Title: DG 18:1_22:0

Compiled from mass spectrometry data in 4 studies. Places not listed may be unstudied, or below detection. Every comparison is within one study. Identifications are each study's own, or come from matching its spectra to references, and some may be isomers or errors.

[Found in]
• liver (Mus musculus) [2 studies]
• heart (Mus musculus) [1 study]
• liver tumor (Mus musculus) [1 study]

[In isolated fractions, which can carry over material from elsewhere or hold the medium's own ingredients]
• SH-SY5Y cells, endolysosomes (Homo sapiens) [1 study]